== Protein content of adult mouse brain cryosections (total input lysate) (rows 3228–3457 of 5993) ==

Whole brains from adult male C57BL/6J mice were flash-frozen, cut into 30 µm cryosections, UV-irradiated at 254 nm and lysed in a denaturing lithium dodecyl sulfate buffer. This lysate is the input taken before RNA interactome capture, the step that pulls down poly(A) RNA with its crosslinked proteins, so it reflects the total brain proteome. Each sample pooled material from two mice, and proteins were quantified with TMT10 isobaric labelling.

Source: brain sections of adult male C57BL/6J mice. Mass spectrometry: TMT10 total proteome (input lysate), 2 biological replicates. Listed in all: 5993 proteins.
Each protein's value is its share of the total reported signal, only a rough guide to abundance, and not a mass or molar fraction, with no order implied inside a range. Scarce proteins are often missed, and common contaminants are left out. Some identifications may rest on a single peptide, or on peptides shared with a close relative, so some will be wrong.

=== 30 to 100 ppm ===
  2200002D01Rik RIKEN cDNA 2200002D01 gene [Q9D809]
  5730455P16Rik Protein 5730455P16Rik [B1AQG3]
  Aamdc Mth938 domain-containing protein [D3YX09]
  Abca6 ATP-binding cassette sub-family A member 6 [Q8K441]
  Abcc3 Canalicular multispecific organic anion transporter 2 [A0A0R4J015]
  Abcc6 ATP-binding cassette sub-family C member 6 [Q9R1S7]
  Abcd2 ATP-binding cassette sub-family D member 2 [Q61285]
  Abhd14b Protein ABHD14B [A0A087WPF8]
  Acad10 Acyl-CoA dehydrogenase family member 10 [Q8K370]
  Acp2 Lysosomal acid phosphatase [P24638]
  Actl6a Actin-like 6A, isoform CRA_a [Q505L1]
  Acyp2 Acylphosphatase-2 [P56375]
  Adam10 Disintegrin and metalloproteinase domain-containing protein 10 [O35598]
  Adck1 AarF domain-containing protein kinase 1 [Q9D0L4]
  Agpat5 1-acyl-sn-glycerol-3-phosphate acyltransferase epsilon [Q9D1E8]
  Ahsg Alpha-2-HS-glycoprotein [P29699]
  Akt2 MCG22777, isoform CRA_a [Q3TY95]
  Ampd3 AMP deaminase 3 [O08739]
  Ap3s1 AP-3 complex subunit sigma-1 [Q3U8S0]
  Apool MICOS complex subunit Mic27 [Q78IK4]
  Arf5 ADP-ribosylation factor 5 [P84084]
  Arf6 ADP-ribosylation factor 6 [P62331]
  Arhgap23 Rho GTPase-activating protein 23 [B1AQY2]
  Atp6v1f V-type proton ATPase subunit F [A0A0N4SVE1]
  Bckdhb 2-oxoisovalerate dehydrogenase subunit beta, mitochondrial [Q6P3A8]
  Bcl2l13 Bcl-2-like protein 13 [P59017]
  Bcs1l Mitochondrial chaperone BCS1 [Q9CZP5]
  Bnip3l BCL2/adenovirus E1B 19 kDa protein-interacting protein 3-like [Q91Z78]
  Bsdc1 BSD domain-containing protein 1 [Q80Y55]
  C1qb Complement C1q subcomponent subunit B [P14106]
  Cab39l Calcium-binding protein 39-like [Q9DB16]
  Cacybp Calcyclin-binding protein [Q9CXW3]
  Calcoco1 Calcium-binding and coiled-coil domain-containing protein 1 [E9Q7U2]
  Camkk1 Calcium/calmodulin-dependent protein kinase kinase 1 [B1AUD3]
  Capg Capping protein (Actin filament), gelsolin-like [Q99LB4]
  Capza1 Capping protein (Actin filament) muscle Z-line, alpha 1 [Q5RKN9]
  Ccny Cyclin-Y [Q8BGU5]
  Cds1 Phosphatidate cytidylyltransferase 1 [P98191]
  Cecr6 Cat eye syndrome chromosome region, candidate 6 homolog (Human) [B2RQD1]
  Cept1 Choline/ethanolaminephosphotransferase 1 [Q8BGS7]
  Clcn5 H(+)/Cl(-) exchange transporter 5 [Q9WVD4]
  Cnpy2 Protein canopy homolog 2 [Q9QXT0]
  Cpne9 Copine-9 [A0A0R4J0J1]
  Crip2 Crip2 protein [Q4FJU3]
  Cul4a Cullin-4A [Q3TCH7]
  Cyb5r1 NADH-cytochrome b5 reductase 1 [Q9DB73]
  Cyp20a1 Cytochrome P450 20A1 [Q8BKE6]
  Cyp27a1 Sterol 26-hydroxylase, mitochondrial [Q9DBG1]
  Cyp51a1 Lanosterol 14-alpha demethylase [Q8K0C4]
  Dcaf11 DDB1- and CUL4-associated factor 11 [Q91VU6]
  Dcakd Dephospho-CoA kinase domain-containing protein [Q8BHC4]
  Dcn Decorin [P28654]
  Dennd4c DENN domain-containing protein 4C [A6H8H2]
  Deptor DEP domain-containing mTOR-interacting protein [Q570Y9]
  Dnajc2 DnaJ homolog subfamily C member 2 [E9Q9H2]
  Dnttip2 Deoxynucleotidyltransferase terminal-interacting protein 2 [Q8R2M2]
  Dock10 Dedicator of cytokinesis protein 10 [Q8BZN6]
  Dock5 Dedicator of cytokinesis protein 5 [B2RY04]
  Dtna Dystrobrevin [Q8CFR5]
  E9PYL9 Protein Gm10036
  Ebp 3-beta-hydroxysteroid-Delta(8),Delta(7)-isomerase [P70245]
  Eif2b2 Translation initiation factor eIF2B subunit beta [Q99LD9]
  Eif2s2 Eif2s2 protein [Q3ULL5]
  Eif6 Eukaryotic translation initiation factor 6 [O55135]
  Emc6 ER membrane protein complex subunit 6 [Q9CQW0]
  Eml3 Echinoderm microtubule-associated protein-like 3 [Q8VC03]
  Epha4 Ephrin type-A receptor 4 [Q03137]
  Ephb2 Ephrin type-B receptor 2 [P54763]
  Erlin1 Erlin-1 [Q91X78]
  Ero1a ERO1-like protein alpha [Q4FK57]
  F6SVV1 Protein Gm9493
  Fads2 Acyl-CoA 6-desaturase [Q9Z0R9]
  Fam185a Protein FAM185A [Q7TPD2]
  Fam98b Protein FAM98B [Q80VD1]
  Fcsk L-fucose kinase [Q7TMC8]
  Fdft1 Squalene synthase [P53798]
  Fto Alpha-ketoglutarate-dependent dioxygenase FTO [Q8BGW1]
  Fubp1 Far upstream element-binding protein 1 [A0A0G2JFY5]
  G0s2 G0/G1 switch protein 2 [Q545U0]
  G6pc3 Glucose-6-phosphatase 3 [Q6NSQ9]
  Gab1 GRB2-associated-binding protein 1 [Q505A4]
  Gabrb3 Gamma-aminobutyric acid receptor subunit beta-3 [F6ZYH6]
  Galc Galactocerebrosidase [P54818]
  Garnl3 GTPase-activating Rap/Ran-GAP domain-like protein 3 [A2AHW8]
  Glmn Glomulin [Q8BZM1]
  Gmppb Mannose-1-phosphate guanylyltransferase catalytic subunit beta [Q8BTZ7]
  Gmpr2 GMP reductase 2 [Q99L27]
  Gnai3 Guanine nucleotide-binding protein G(i) subunit alpha-3 [Q9DC51]
  Gpld1 Glycosylphosphatidylinositol specific phospholipase D1 [Q8VCU2]
  Gprin3 G protein-regulated inducer of neurite outgrowth 3 [B2RQZ6]
  Gramd1b GRAM domain-containing protein 1B [D3YWR0]
  Gtpbp4 GTP-binding protein 4 [Q99ME9]
  Gys1 Glycogen [starch] synthase, muscle [Q9Z1E4]
  H3f3a Histone H3 [F8WI35]
  Hcls1 Hematopoietic lineage cell-specific protein [P49710]
  Hdac1 Histone deacetylase 1 [O09106]
  Hmgn2 Non-histone chromosomal protein HMG-17 [A3KGL9]
  Hpcal1 Hippocalcin-like protein 1 [P62748]
  Hspb6 Heat shock protein beta-6 [Q5EBG6]
  Iba57 Iron-sulfur cluster assembly factor IBA57, mitochondrial [Q8CAK1]
  Ifih1 Interferon-induced helicase C domain-containing protein 1 [Q8R5F7]
  Ints1 Integrator complex subunit 1 [A0A0G2JH17]
  Iqsec3 IQ motif and SEC7 domain-containing protein 3 [Q3TES0]
  Isoc2a Isochorismatase domain-containing protein 2A [P85094]
  Itm2c Integral membrane protein 2C [Q91VK4]
  Kank4 KN motif and ankyrin repeat domain-containing protein 4 [Q6P9J5]
  Katna1 Katanin p60 ATPase-containing subunit A1 [E9PZI6]
  Kdelr1 ER lumen protein-retaining receptor 1 [Q99JH8]
  Klkb1 Plasma kallikrein [P26262]
  L3hypdh Trans-L-3-hydroxyproline dehydratase [Q9CXA2]
  Leo1 RNA polymerase-associated protein LEO1 [Q5XJE5]
  Lims1 LIM and senescent cell antigen-like domains 1, isoform CRA_a [A0A0R4J005]
  Lmf1 Lipase maturation factor 1 [Q3U3R4]
  Lpin2 Phosphatidate phosphatase LPIN2 [E9PWN0]
  Lsg1 Large subunit GTPase 1 homolog [Q3UM18]
  Mars2 Methionine--tRNA ligase, mitochondrial [A2RT28]
  Med4 Mediator of RNA polymerase II transcription subunit 4 [Q9CQA5]
  Met Hepatocyte growth factor receptor [F8VQL0]
  Mfsd1 Lysosomal dipeptide transporter MFSD1 [Q9DC37]
  Mfsd6 Major facilitator superfamily domain-containing protein 6 [D3Z183]
  Miga2 Mitoguardin 2 [Q8BK03]
  Mipep Mitochondrial intermediate peptidase [A6H611]
  Mob1b MOB kinase activator 1B [Q3T9U1]
  Mogs Mannosyl-oligosaccharide glucosidase [Q80UM7]
  Mrps22 Small ribosomal subunit protein mS22 [Q9CXW2]
  Mrps9 Small ribosomal subunit protein uS9m [Q9D7N3]
  Msh6 DNA mismatch repair protein Msh6 [P54276]
  Mta2 Metastasis-associated protein MTA2 [Q9R190]
  Mtss2 Protein MTSS 2 [Q6P9S0]
  Myof Myoferlin [E9Q390]
  Ndst1 Bifunctional heparan sulfate N-deacetylase/N-sulfotransferase 1 [Q3UHN9]
  Ndufa11 NADH dehydrogenase [ubiquinone] 1 alpha subcomplex subunit 11 [G5E814]
  Ndufb6 NADH dehydrogenase [ubiquinone] 1 beta subcomplex subunit 6 [A2AP31]
  Necab1 N-terminal EF-hand calcium-binding protein 1 [Q8BG18]
  Nelfe Negative elongation factor E [G3UY39]
  Nhsl2 NHS-like protein 2 [B1AXH1]
  Nop2 Probable 28S rRNA (cytosine-C(5))-methyltransferase [E9QN31]
  Nubpl Iron-sulfur cluster transfer protein NUBPL [Q9CWD8]
  Nup188 Nucleoporin NUP188 [Q6ZQH8]
  Odr4 Protein BC003331 [A0A0A0MQB0]
  Oxa1l Mitochondrial inner membrane protein OXA1L [Q8BGA9]
  Papss1 Bifunctional 3'-phosphoadenosine 5'-phosphosulfate synthase 1 [Q60967]
  Parp14 Protein mono-ADP-ribosyltransferase PARP14 [Q2EMV9]
  Pdcd11 Protein RRP5 homolog [Q6NS46]
  Pde4d Phosphodiesterase [B1PSD9]
  Pex11a Peroxisomal membrane protein 11A [Q9Z211]
  Pfkfb2 6-phosphofructo-2-kinase/fructose-2,6-bisphosphatase 2 [A0A087WRG0]
  Phyhd1 Phytanoyl-CoA dioxygenase domain-containing protein 1 [A0A0R4J137]
  Pik3ap1 Phosphoinositide 3-kinase adapter protein 1 [Q9EQ32]
  Pkd2 Polycystin-2 [O35245]
  Pkp2 Plakophilin-2 [Q9CQ73]
  Plppr3 Phospholipid phosphatase-related protein type 3 [A0A0R3P9D0]
  Pmm2 Phosphomannomutase [Q545N8]
  Pofut2 GDP-fucose protein O-fucosyltransferase 2 [B2RV73]
  Poldip2 Polymerase delta-interacting protein 2 [Q91VA6]
  Prps1l1 Protein Prps1l1 [Q8C5R8]
  Psme2 Proteasome activator complex subunit 2 [P97372]
  Ptdss1 Phosphatidylserine synthase 1 [Q99LH2]
  Ptges2 Prostaglandin E synthase 2 [Q8BWM0]
  Ptprj Receptor-type tyrosine-protein phosphatase eta [A2AWF8]
  Ptprk Receptor-type tyrosine-protein phosphatase kappa [P35822]
  Ptprn Protein tyrosine phosphatase receptor type N [A6MDD2]
  Rab13 Ras-related protein Rab-13 [Q9DD03]
  Rab27a RAB27A, member RAS oncogene family, isoform CRA_a [Q544U7]
  Rap1b RAS related protein 1b [Q52L50]
  Rars2 Probable arginine--tRNA ligase, mitochondrial [Q3U186]
  Rbm5 RNA-binding protein 5 [Q91YE7]
  Rdh14 Retinol dehydrogenase 14 [Q9ERI6]
  Rictor Rapamycin-insensitive companion of mTOR [Q6QI06]
  Rims2 Regulating synaptic membrane exocytosis 2 [D9HP81]
  Rmnd1 Required for meiotic nuclear division protein 1 homolog [Q8CI78]
  Rnf114 E3 ubiquitin-protein ligase RNF114 [Q9ET26]
  Rnf214 RING finger protein 214 [Q8BFU3]
  Rpa1 Replication protein A 70 kDa DNA-binding subunit [Q5SWN2]
  Rpl22l1 Ribosomal protein eL22-like 1 [Q9D7S7]
  Rps11 Small ribosomal subunit protein uS17 [P62281]
  Saraf Store-operated calcium entry-associated regulatory factor [A0A0R4J0D1]
  Scn3b Sodium channel subunit beta-3 [H3BJ27]
  Scn4b Sodium channel beta4 subunit [Q1MXF9]
  Sdsl Serine dehydratase-like [Q8R238]
  Sec23b Protein transport protein Sec23B [Q9D662]
  Sema4b Semaphorin-4B [Q62179]
  Sema7a Semaphorin-7A [Q9QUR8]
  Sept1 Septin-1 [A0A0U1RPA8]
  Serinc3 Serine incorporator 3 [Q9QZI9]
  Sh3glb1 Endophilin-B1 [A0A0G2JEC4]
  Shroom2 Protein Shroom2 [A2ALU4]
  Slc12a7 Solute carrier family 12 member 7 [Q9WVL3]
  Slc25a51 Solute carrier family 25 member 51 [A2AKW0]
  Slc30a7 Zinc transporter 7 [Q9JKN1]
  Slc37a4 Protein Slc37a4 [Q9D1F9]
  Snrpd1 Small nuclear ribonucleoprotein Sm D1 [P62315]
  Sntb2 Beta-2-syntrophin [Q542S9]
  Snx7 Sorting nexin-7 [F6RSR4]
  Sts Steryl-sulfatase [P50427]
  Stx18 Syntaxin-18 [D3YY98]
  Stx6 Syntaxin-6 [A0A0A6YXG0]
  Syt6 Synaptotagmin-6 [Q3UY13]
  Syvn1 E3 ubiquitin-protein ligase synoviolin [A0A0R4J1R1]
  Taok3 Serine/threonine-protein kinase TAO3 [Q8BYC6]
  Tap2 Antigen peptide transporter 2 [P36371]
  Tbcel Tubulin-specific chaperone cofactor E-like protein [Q8C5W3]
  Tcp11l1 T-complex protein 11-like protein 1 [Q8BTG3]
  Tecpr2 Protein Tecpr2 [Q3UH45]
  Tesc Calcineurin B homologous protein 3 [D0EM45]
  Tiam1 T-lymphoma invasion and metastasis-inducing protein 1 [E9Q1R7]
  Tmcc3 Transmembrane and coiled-coil domain protein 3 [Q8R310]
  Tmem192 Transmembrane protein 192 [Q9CXT7]
  Tmem245 Transmembrane protein 245 [B1AZA5]
  Tnfaip8l3 Tumor necrosis factor alpha-induced protein 8-like protein 3 [Q3TBL6]
  Tollip Toll interacting protein, isoform CRA_b [A9JEI5]
  Tpcn1 Two pore calcium channel protein 1 [Q9EQJ0]
  Tprg1l Tumor protein p63-regulated gene 1-like protein [B1AX95]
  Trappc6b Trafficking protein particle complex subunit 6B [Q9D289]
  Treh Trehalase [Q9JLT2]
  Trpv2 Transient receptor potential cation channel subfamily V member 2 [Q9WTR1]
  Tsc22d1 TSC22 domain family protein 1 [D3Z0V7]
  Tubg1 Tubulin gamma-1 chain [P83887]
  Txndc9 Thioredoxin domain-containing protein 9 [A0A0A6YVV3]
  Uchl3 Ubiquitin carboxyl-terminal hydrolase isozyme L3 [Q9JKB1]
  Upf3b Protein Upf3b [Q3ULL6]
  Urod Uroporphyrinogen decarboxylase [P70697]
  Washc3 WASH complex subunit 3 [Q9CR27]
  Wdr91 WD repeat-containing protein 91 [Q7TMQ7]
  Xpot Exportin-T [Q9CRT8]
  Xrcc6 X-ray repair cross-complementing protein 6 [A0A0R4J187]
  Zc3hav1 Zinc finger CCCH-type antiviral protein 1 [D3Z5I1]
  Zfp512 Zinc finger protein 512 [A0A0J9YTU9]
  Zmynd8 Protein Zmynd8 [A2A482]
  Zpr1 Zinc finger protein ZPR1 [F8WHU9]